**Obp99a – General odorant-binding protein 99a in Drosophila melanogaster**

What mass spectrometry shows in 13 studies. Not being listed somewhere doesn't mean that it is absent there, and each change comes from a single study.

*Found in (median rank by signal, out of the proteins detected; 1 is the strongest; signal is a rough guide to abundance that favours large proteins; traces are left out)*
testis  #90 of 5700 (1 study)
prepupa  #410 of 6900 (1 study)
larva  #800 of 5100 (2 studies, 780 to 820)
preblastoderm embryo extract  #850 of 2500 (1 study)
S2 cells  #730 of 1400 (1 study)
whole body  #1200 of 3100 (3 studies, 690 to 1700)
head  #2600 of 4600 (4 studies, 470 to 3000)

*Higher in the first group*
indirect flight muscles of adult Drosophila melanogaster; salm knockdown vs wild type: 4.3× (n=2)

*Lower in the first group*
adult female Drosophila melanogaster at day 4; Lsp2 RNAi vs lacZ RNAi control: 2.5× (n=6)
Drosophila melanogaster prepupae; Lsp2 knockdown vs control: 1.9× (n=6)
Drosophila S2 cells; Cricket paralysis virus infection (6 h) vs mock infection: 3.8× (n=3)

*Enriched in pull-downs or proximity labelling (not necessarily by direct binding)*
biotinylated proteins pulled down from larval hemolymph of Drosophila melanogaster expressing a biotin ligase in the fat body; Golgi Mgat2-TurboID vs lacZ control without TurboID: 37× (n=3)
biotinylated proteins pulled down from larval hemolymph of Drosophila melanogaster expressing a biotin ligase in the fat body; ER BirA*G3-ER vs lacZ control without TurboID: 17× (n=3)
biotinylated proteins pulled down from larval hemolymph of Drosophila melanogaster expressing a biotin ligase in the fat body; Golgi Mgat2-TurboID vs cytosolic V5-TurboID: quantified only in Golgi Mgat2-TurboID (n=3)

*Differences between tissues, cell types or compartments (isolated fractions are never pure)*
Drosophila melanogaster; jump muscle vs flight muscle: 2.8× higher (n=2)